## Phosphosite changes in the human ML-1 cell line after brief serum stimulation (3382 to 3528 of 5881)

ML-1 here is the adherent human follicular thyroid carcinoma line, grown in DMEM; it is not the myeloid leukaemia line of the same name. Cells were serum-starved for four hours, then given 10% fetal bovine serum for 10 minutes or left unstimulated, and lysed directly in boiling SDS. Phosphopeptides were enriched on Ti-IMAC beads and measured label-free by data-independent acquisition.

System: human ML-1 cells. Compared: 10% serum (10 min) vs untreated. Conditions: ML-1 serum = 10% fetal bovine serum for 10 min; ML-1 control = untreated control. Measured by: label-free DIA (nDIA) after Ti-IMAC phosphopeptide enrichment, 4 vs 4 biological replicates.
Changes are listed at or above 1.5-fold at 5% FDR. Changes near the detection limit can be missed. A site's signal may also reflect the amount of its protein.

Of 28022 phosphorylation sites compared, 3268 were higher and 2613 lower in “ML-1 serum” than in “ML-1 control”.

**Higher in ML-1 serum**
NHS-like protein 3 (NHSL3 S971) [Q9P206]: 3x, 4/4 agree, q=0.002; Rho GTPase-activating protein 12 (ARHGAP12 S451) [Q8IWW6]: 3x, 4/4 agree, q=0.02; Ectoderm-neural cortex protein 1 (ENC1 S15) [O14682]: 3x, 4/4 agree, q=0.05; LIM domain-containing protein ajuba (AJUBA S141) [Q96IF1]: 3x, 4/4 agree, q=0.0005; Epsin-3 (EPN3 S393) [Q9H201]: 3x, 4/4 agree, q=0.01; Copper-transporting ATPase 1 (ATP7A S1466) [Q04656]: 3x, 4/4 agree, q=0.02; Neuroblast differentiation-associated protein AHNAK (AHNAK T3716) [Q09666]: 3x, 4/4 agree, q=0.002; E3 ubiquitin-protein ligase CBL (CBL S619) [P22681]: 2.9x, 4/4 agree, q=8e-05; Tyrosine-protein phosphatase non-receptor type 13 (PTPN13 S1229) [Q12923]: 2.9x, 4/4 agree, q=0.0001; Beta-adducin (ADD2 S11) [P35612]: 2.9x, 4/4 agree, q=0.01; CTTNBP2 N-terminal-like protein (CTTNBP2NL S563) [Q9P2B4]: 2.9x, 4/4 agree, q=0.0007; Shugoshin 2 (SGO2 S1085) [Q562F6]: 2.9x, 4/4 agree, q=0.005; Transcription factor 12 (TCF12 S98) [Q99081]: 2.9x, 4/4 agree, q=0.0001; Transcription initiation factor TFIID subunit 7 (TAF7 S171) [Q15545]: 2.9x, 4/4 agree, q=0.002; Unconventional myosin-IXb (MYO9B S1253) [Q13459]: 2.9x, 4/4 agree, q=0.001; Protein phosphatase 1 regulatory subunit 12C (PPP1R12C S532) [Q9BZL4]: 2.9x, 4/4 agree, q=0.0003; DNA-binding protein inhibitor ID-2 (ID2 S14) [Q02363]: 2.9x, 4/4 agree, q=8e-05; Liprin-beta-2 (PPFIBP2 S329) [Q8ND30]: 2.9x, 4/4 agree, q=0.009; DmX-like protein 1 (DMXL1 S574) [Q9Y485]: 2.9x, 4/4 agree, q=3e-05; Regulation of nuclear pre-mRNA domain-containing protein 2 (RPRD2 S1197) [Q5VT52]: 2.9x, 4/4 agree, q=0.006; Serine/threonine-protein kinase N2 (PKN2 S21) [Q16513]: 2.9x, 4/4 agree, q=0.0002.
Transcription intermediary factor 1-alpha (TRIM24 S685) [O15164]: 2.9x, 4/4 agree, q=0.0009; ERBB receptor feedback inhibitor 1 (ERRFI1 S461) [Q9UJM3]: 2.9x, 4/4 agree, q=0.002; Disheveled-associated activator of morphogenesis 2 (DAAM2 S1050) [Q86T65]: 2.9x, 4/4 agree, q=0.003; Sorting nexin-17 (SNX17 S437 and/or S440) [Q15036]: 2.9x, 4/4 agree, q=0.001; V-type immunoglobulin domain-containing suppressor of T-cell activation (VSIR S235) [Q9H7M9]: 2.9x, 4/4 agree, q=3e-05; Receptor tyrosine-protein kinase erbB-2 (ERBB2 T701) [P04626]: 2.9x, 4/4 agree, q=4e-05; Interferon-induced protein with tetratricopeptide repeats 3 (IFIT3 S374) [O14879]: 2.9x, 4/4 agree, q=0.03; La-related protein 1 (LARP1 T303) [Q6PKG0]: 2.9x, 4/4 agree, q=6e-05; Glucocorticoid-induced transcript 1 protein (GLCCI1 S277) [Q86VQ1]: 2.9x, 4/4 agree, q=0.03; TRAF-type zinc finger domain-containing protein 1 (TRAFD1 S470) [O14545]: 2.9x, 4/4 agree, q=0.003; Zinc finger protein 830 (ZNF830 S225) [Q96NB3]: 2.9x, 4/4 agree, q=0.004; Phostensin (PPP1R18 S490) [Q6NYC8]: 2.9x, 4/4 agree, q=0.001; PAX3- and PAX7-binding protein 1 (PAXBP1 T242) [Q9Y5B6]: 2.9x, 4/4 agree, q=0.05; Protein phosphatase 1 regulatory subunit 29 (ELFN2 S472) [Q5R3F8]: 2.9x, 4/4 agree, q=7e-05; GRAM domain-containing protein 2B (GRAMD2B S49) [Q96HH9]: 2.9x, 4/4 agree, q=0.004; Pecanex-like protein 1 (PCNX1 T137) [Q96RV3]: 2.9x, 4/4 agree, q=0.03; Tight junction protein 2 (TJP2 S961) [Q9UDY2]: 2.9x, 4/4 agree, q=0.05; Serine/threonine-protein kinase SIK2 (SIK2 S545) [Q9H0K1]: 2.9x, 4/4 agree, q=0.005; Neuroblast differentiation-associated protein AHNAK (AHNAK S5279) [Q09666]: 2.9x, 4/4 agree, q=0.0003; Receptor-type tyrosine-protein phosphatase F (PTPRF S1305) [P10586]: 2.9x, 4/4 agree, q=0.01; Protein ELYS (AHCTF1 S1214) [Q8WYP5]: 2.9x, 4/4 agree, q=0.0001.
Protein Shroom3 (SHROOM3 S1100) [Q8TF72]: 2.9x, 4/4 agree, q=0.003; Protein piccolo (PCLO S895) [Q9Y6V0]: 2.9x, 4/4 agree, q=0.03; Endoribonuclease ZC3H12A (ZC3H12A S535) [Q5D1E8]: 2.9x, 4/4 agree, q=0.04; MAX gene-associated protein (MGA S1195) [Q8IWI9]: 2.9x, 4/4 agree, q=0.02; Protein FAM193A (FAM193A S1249) [P78312]: 2.9x, 4/4 agree, q=0.01; Pleckstrin homology domain-containing family M member 1 (PLEKHM1 S529) [Q9Y4G2]: 2.9x, 4/4 agree, q=0.0007; Nuclear envelope pore membrane protein POM 121C (POM121C T180) [A8CG34]: 2.9x, 4/4 agree, q=0.006; Synemin (SYNM S1181) [O15061]: 2.9x, 4/4 agree, q=0.0004; Signal-induced proliferation-associated 1-like protein 3 (SIPA1L3 S391) [O60292]: 2.9x, 4/4 agree, q=0.0008; Rho guanine nucleotide exchange factor 18 (ARHGEF18 S1312) [Q6ZSZ5]: 2.9x, 4/4 agree, q=0.0004; Neuroblast differentiation-associated protein AHNAK (AHNAK S4908) [Q09666]: 2.9x, 4/4 agree, q=0.0002; Very large A-kinase anchor protein (CRYBG3 T991) [Q68DQ2]: 2.9x, 4/4 agree, q=0.009; Myeloid leukemia factor 1 (MLF1 S34) [P58340]: 2.9x, 4/4 agree, q=0.0007; CapZ-interacting protein (RCSD1 S177) [Q6JBY9]: 2.9x, 4/4 agree, q=0.0008; Melanophilin (MLPH S510) [Q9BV36]: 2.9x, 4/4 agree, q=0.0002; Protein phosphatase Slingshot homolog 1 (SSH1 S971) [Q8WYL5]: 2.9x, 4/4 agree, q=0.006; Transcription factor TFIIIB component B'' homolog (BDP1 S100) [A6H8Y1]: 2.9x, 4/4 agree, q=8e-05; Neuron navigator 1 (NAV1 S1000) [Q8NEY1]: 2.9x, 4/4 agree, q=0.01; SPATS2-like protein (SPATS2L S135) [Q9NUQ6]: 2.9x, 4/4 agree, q=0.001; F-actin-uncapping protein LRRC16A (CARMIL1 S1254) [Q5VZK9]: 2.8x, 4/4 agree, q=0.04; Condensin-2 complex subunit D3 (NCAPD3 S1372) [P42695]: 2.8x, 4/4 agree, q=0.03.
Histone-lysine N-methyltransferase 2D (KMT2D T1911) [O14686]: 2.8x, 4/4 agree, q=0.003; Perilipin-3 (PLIN3 S31) [O60664]: 2.8x, 4/4 agree, q=0.008; Protein TANC1 (TANC1 S465) [Q9C0D5]: 2.8x, 4/4 agree, q=0.0007; Pleckstrin homology domain-containing family G member 2 (PLEKHG2 T466) [Q9H7P9]: 2.8x, 4/4 agree, q=0.04; Sorting nexin-14 (SNX14 S485) [Q9Y5W7]: 2.8x, 4/4 agree, q=0.002; E3 ubiquitin-protein ligase RNF135 (RNF135 S159) [Q8IUD6]: 2.8x, 4/4 agree, q=0.01; Lysine-specific demethylase 3B (KDM3B S1253) [Q7LBC6]: 2.8x, 4/4 agree, q=0.03; Afadin (AFDN S1696) [P55196]: 2.8x, 4/4 agree, q=0.04; Sodium/hydrogen exchanger 1 (SLC9A1 S796) [P19634]: 2.8x, 4/4 agree, q=0.0002; Tubby-related protein 4 (TULP4 S1343) [Q9NRJ4]: 2.8x, 4/4 agree, q=0.0002.

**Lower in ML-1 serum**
182 kDa tankyrase-1-binding protein (TNKS1BP1 S1452) [Q9C0C2]: 2.2x, 4/4 agree, q=0.001; Trinucleotide repeat-containing gene 18 protein (TNRC18 S1033) [O15417]: 2.2x, 4/4 agree, q=0.04; Heat shock protein HSP 90-alpha (HSP90AA1 S476) [P07900]: 2.2x, 4/4 agree, q=0.05; Serine/threonine-protein kinase MRCK alpha (CDC42BPA S1635) [Q5VT25]: 2.2x, 4/4 agree, q=0.002; Integrin beta-8 (ITGB8 S736) [P26012]: 2.2x, 4/4 agree, q=0.003; Inositol-trisphosphate 3-kinase B (ITPKB S174 and/or S176) [P27987]: 2.2x, 4/4 agree, q=0.02; Synaptopodin (SYNPO S854) [Q8N3V7]: 2.2x, 4/4 agree, q=0.02; Zinc finger CCCH-type antiviral protein 1 (ZC3HAV1 S257) [Q7Z2W4]: 2.2x, 4/4 agree, q=0.0002; Serine/threonine-protein kinase 11-interacting protein (STK11IP S404) [Q8N1F8]: 2.2x, 4/4 agree, q=0.0008; Leucine zipper putative tumor suppressor 2 (LZTS2 S175) [Q9BRK4]: 2.2x, 4/4 agree, q=0.002; Protein ELYS (AHCTF1 T1257) [Q8WYP5]: 2.2x, 4/4 agree, q=0.04; CCR4-NOT transcription complex subunit 4 (CNOT4 S324) [O95628]: 2.2x, 4/4 agree, q=0.02; Transmembrane protein 184A (TMEM184A S336) [Q6ZMB5]: 2.2x, 4/4 agree, q=0.004; La-related protein 6 (LARP6 S447) [Q9BRS8]: 2.2x, 4/4 agree, q=0.0006.
Coxsackievirus and adenovirus receptor (CXADR S359) [P78310]: 2.2x, 4/4 agree, q=7e-05; Tyrosine-protein phosphatase non-receptor type 21 (PTPN21 S673) [Q16825]: 2.2x, 4/4 agree, q=0.0008; Remodeling and spacing factor 1 (RSF1 S524) [Q96T23]: 2.2x, 4/4 agree, q=0.02; Integrin beta-1 (ITGB1 T777) [P05556]: 2.2x, 4/4 agree, q=0.007; Mitotic deacetylase-associated SANT domain protein (MIDEAS T715) [Q6PJG2]: 2.2x, 4/4 agree, q=0.003; Sp110 nuclear body protein (SP110 S150) [Q9HB58]: 2.2x, 4/4 agree, q=0.01; U2 snRNP-associated SURP motif-containing protein (U2SURP S37) [O15042]: 2.2x, 4/4 agree, q=0.03; Cytoplasmic polyadenylation element-binding protein 2 (CPEB2 S92) [Q7Z5Q1]: 2.2x, 4/4 agree, q=0.0007; Myocyte-specific enhancer factor 2C (MEF2C S222) [Q06413]: 2.2x, 4/4 agree, q=8e-05; Transient receptor potential cation channel subfamily M member 7 (TRPM7 S1527) [Q96QT4]: 2.2x, 4/4 agree, q=0.001; SH3 domain-binding protein 4 (SH3BP4 S296) [Q9P0V3]: 2.2x, 4/4 agree, q=0.0001; TRAF2 and NCK-interacting protein kinase (TNIK S548) [Q9UKE5]: 2.2x, 4/4 agree, q=0.03; Transcription factor EB (TFEB S134) [P19484]: 2.2x, 4/4 agree, q=0.02; Protein HIRA (HIRA S549) [P54198]: 2.2x, 4/4 agree, q=0.006.
Ras GTPase-activating protein nGAP (RASAL2 S70) [Q9UJF2]: 2.2x, 4/4 agree, q=0.01; Potassium voltage-gated channel subfamily KQT member 5 (KCNQ5 S466) [Q9NR82]: 2.2x, 4/4 agree, q=0.002; Protein DBF4 homolog A (DBF4 S420) [Q9UBU7]: 2.2x, 4/4 agree, q=0.03; Serine/arginine repetitive matrix protein 2 (SRRM2 S435) [Q9UQ35]: 2.2x, 4/4 agree, q=0.009; Nck-associated protein 5-like (NCKAP5L S498) [Q9HCH0]: 2.2x, 4/4 agree, q=0.0007; COP9 signalosome complex subunit 7a (COPS7A S232) [Q9UBW8]: 2.2x, 4/4 agree, q=0.03; Centrosomal protein kizuna (KIZ S478) [Q2M2Z5]: 2.2x, 4/4 agree, q=0.05; Carbonyl reductase [NADPH] 3 (CBR3 S30) [O75828]: 2.2x, 4/4 agree, q=0.02; Protein WWC2 (WWC2 S262) [Q6AWC2]: 2.2x, 4/4 agree, q=0.02; NHS-like protein 2 (NHSL2 S423) [Q5HYW2]: 2.2x, 4/4 agree, q=0.001; Multivesicular body subunit 12A (MVB12A S170) [Q96EY5]: 2.2x, 4/4 agree, q=5e-05; Cell division cycle-associated protein 3 (CDCA3 T212) [Q99618]: 2.2x, 4/4 agree, q=0.05; BAR/IMD domain-containing adapter protein 2-like 1 (BAIAP2L1 S261) [Q9UHR4]: 2.2x, 4/4 agree, q=0.001; BAR/IMD domain-containing adapter protein 2-like 1 (BAIAP2L1 T257) [Q9UHR4]: 2.2x, 4/4 agree, q=0.001.
SRC kinase signaling inhibitor 1 (SRCIN1 S64) [Q9C0H9]: 2.2x, 4/4 agree, q=0.02; MICAL-like protein 2 (MICALL2 S143) [Q8IY33]: 2.2x, 4/4 agree, q=0.02; Fatty acid CoA ligase Acsl3 (ACSL3 S62) [O95573]: 2.2x, 4/4 agree, q=0.03; Disintegrin and metalloproteinase domain-containing protein 19 (ADAM19 T779) [Q9H013]: 2.2x, 4/4 agree, q=0.009; La-related protein 6 (LARP6 S384) [Q9BRS8]: 2.2x, 4/4 agree, q=0.002; Transmembrane protein 237 (TMEM237 S49) [Q96Q45]: 2.2x, 4/4 agree, q=5e-05; Muscarinic acetylcholine receptor M3 (CHRM3 S366) [P20309]: 2.2x, 4/4 agree, q=0.05; Mitochondrial fission factor (MFF S155) [Q9GZY8]: 2.2x, 4/4 agree, q=0.01; RNA-binding protein 12 (RBM12 S352) [Q9NTZ6]: 2.2x, 4/4 agree, q=0.03; Triple functional domain protein (TRIO S2508) [O75962]: 2.2x, 4/4 agree, q=0.0003; Sec1 family domain-containing protein 1 (SCFD1 S316) [Q8WVM8]: 2.2x, 4/4 agree, q=0.001; ADP-ribosylation factor GTPase-activating protein 2 (ARFGAP2 S432) [Q8N6H7]: 2.2x, 4/4 agree, q=2e-05; LIM domain-containing protein ajuba (AJUBA S159) [Q96IF1]: 2.2x, 4/4 agree, q=0.002; Ras-related protein Rap-2b (RAP2B S66) [P61225]: 2.2x, 4/4 agree, q=0.03.
Rho GTPase-activating protein 31 (ARHGAP31 S387) [Q2M1Z3]: 2.2x, 4/4 agree, q=0.02; Polypyrimidine tract-binding protein 1 (PTBP1 S490) [P26599]: 2.2x, 4/4 agree, q=0.008; Up-regulator of cell proliferation (URGCP S3) [Q8TCY9]: 2.2x, 4/4 agree, q=0.005; TBC1 domain family member 9 (TBC1D9 S267) [Q6ZT07]: 2.2x, 4/4 agree, q=0.04; Oxysterol-binding protein-related protein 3 (OSBPL3 S765) [Q9H4L5]: 2.2x, 4/4 agree, q=0.03; Rho guanine nucleotide exchange factor 40 (ARHGEF40 T1492) [Q8TER5]: 2.2x, 4/4 agree, q=0.001; Protein ITPRID2 (ITPRID2 S209) [P28290]: 2.2x, 4/4 agree, q=0.004; Rab11 family-interacting protein 1 (RAB11FIP1 S967) [Q6WKZ4]: 2.2x, 4/4 agree, q=0.04; Nuclear pore complex protein Nup214 (NUP214 S430) [P35658]: 2.2x, 4/4 agree, q=0.03; Small ribosomal subunit protein RACK1 (RACK1 T6) [P63244]: 2.2x, 4/4 agree, q=0.008; cAMP-regulated phosphoprotein 19 (ARPP19 S104) [P56211]: 2.2x, 4/4 agree, q=0.0007; Septin-9 (SEPTIN9 T142) [Q9UHD8]: 2.2x, 4/4 agree, q=0.0003; F-box/LRR-repeat protein 18 (FBXL18 S464) [Q96ME1]: 2.2x, 4/4 agree, q=0.01; Tetratricopeptide repeat protein 7B (TTC7B S202) [Q86TV6]: 2.2x, 4/4 agree, q=0.002.
Nuclear pore complex protein Nup50 (NUP50 S270) [Q9UKX7]: 2.2x, 4/4 agree, q=0.02; Girdin (CCDC88A S1717) [Q3V6T2]: 2.2x, 4/4 agree, q=0.001; Protein TANC1 (TANC1 S1513) [Q9C0D5]: 2.2x, 4/4 agree, q=0.004; Neuroblast differentiation-associated protein AHNAK (AHNAK T247) [Q09666]: 2.2x, 4/4 agree, q=0.01.